# 30S ribosome-binding factor RbfA (rbfA) in Vibrio parahaemolyticus

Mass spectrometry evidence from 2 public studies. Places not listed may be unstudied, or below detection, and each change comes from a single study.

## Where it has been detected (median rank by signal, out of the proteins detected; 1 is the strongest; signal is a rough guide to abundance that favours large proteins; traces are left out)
* biofilm [rank 510 of 1600 (1 study)]
* cultured cells [rank 730 of 2200 (1 study)]

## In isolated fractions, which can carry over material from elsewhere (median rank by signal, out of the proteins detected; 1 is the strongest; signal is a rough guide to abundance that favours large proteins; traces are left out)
* cultured cells, culture medium [rank 160 of 1200 (1 study)]